# PF3D7_0415700 – Uncharacterized protein, Plasmodium falciparum

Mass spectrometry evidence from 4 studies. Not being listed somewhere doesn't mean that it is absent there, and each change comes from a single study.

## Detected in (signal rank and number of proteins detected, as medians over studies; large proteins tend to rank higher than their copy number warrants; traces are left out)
- cultured cells — rank 1400 of 3800 (2 studies, 980 to 1800)
- gametocytes — rank 2000 of 4300 (1 study)
- cultured cells (Plasmodium falciparum with Homo sapiens) — rank 1800 of 2600 (1 study)
- asexual blood stage (Plasmodium falciparum with Homo sapiens) — rank 3700 of 5900 (1 study)

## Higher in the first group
- Plasmodium falciparum gametocytes in cultured human red blood cells | GD1 knockout vs wild type, day 3 | 1.7x (n=5)
- Plasmodium falciparum gametocytes in cultured human red blood cells | GD1 knockout vs wild type, day 5 | 1.6x (n=5)